# Trypanosoma brucei Cell cycle sequence binding phosphoprotein, putative (Tb927.5.760)

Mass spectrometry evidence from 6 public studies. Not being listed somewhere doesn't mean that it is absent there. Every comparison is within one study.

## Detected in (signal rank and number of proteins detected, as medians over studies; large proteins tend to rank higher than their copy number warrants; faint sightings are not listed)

- cultured cells — rank 1100 of 3700 (4 studies, 820 to 1600)
- bloodstream form — rank 1100 of 3900 (1 study)

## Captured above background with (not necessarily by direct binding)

- eYFP-MVP1 pull-down vs untagged parental control, Triton X-100 low salt [anti-GFP pull-downs from procyclic-form Trypanosoma brucei brucei cells]: 16× (n=3)